Title: PDLIM5 (PDZ and LIM domain 5), Bos taurus

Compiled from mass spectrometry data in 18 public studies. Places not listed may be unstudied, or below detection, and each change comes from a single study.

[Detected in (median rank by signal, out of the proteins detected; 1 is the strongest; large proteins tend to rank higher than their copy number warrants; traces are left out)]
  longissimus thoracis muscle: no. 67 of 600 (1 study)
  skeletal muscle: no. 76 of 580 (2 studies, 65 to 86)
  granulosa cells: no. 220 of 4100 (1 study)
  myoblasts: no. 420 of 4800 (1 study)
  rumen epithelium: no. 410 of 3000 (1 study)
  endometrial epithelial cells: no. 320 of 1700 (1 study)
  MDBK cells: no. 570 of 3100 (1 study)
  MDBK cells (Bos taurus with Caprine alphaherpesvirus 1): no. 630 of 3100 (1 study)
  testis: no. 1100 of 4400 (1 study)
  corpus luteum: no. 700 of 1700 (1 study)
  anterior pituitary: no. 1100 of 3800 (1 study)
  kidney: no. 1300 of 5200 (1 study)
  arcuate nucleus: no. 1400 of 4300 (1 study)
  submandibular gland: no. 1500 of 3100 (1 study)
  blastocyst: no. 1400 of 2300 (1 study)

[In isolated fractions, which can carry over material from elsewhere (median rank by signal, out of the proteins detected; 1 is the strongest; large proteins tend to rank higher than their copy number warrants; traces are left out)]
  oviduct, decellularized extracellular matrix: no. 420 of 2500 (1 study)
  heart, mitochondria: no. 560 of 3500 (1 study)
  endometrium, decellularized extracellular matrix: no. 480 of 1900 (1 study)
  ovarian medulla, decellularized extracellular matrix: no. 530 of 2200 (1 study)
  ovarian cortex, decellularized extracellular matrix: no. 530 of 1900 (1 study)

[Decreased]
  pregnancy month >7 vs month 1-2 — corpus luteum of German Fleckvieh dairy cows — 1.7× (n=8)
  conventional differentiation medium vs undifferentiated myoblasts in myoblast medium — primary bovine myoblast lines derived from skeletal muscle and expanded in culture — 1.4× (n=2)

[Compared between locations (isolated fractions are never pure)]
  endometrium vs oviduct — Bos taurus decellularized extracellular matrix — 1.5× lower (n=10)
  outer cortex region 1 vs outer cortex region 2 — insoluble fraction of lens cortex fiber cells from bovine lenses — 1.7× higher (n=4)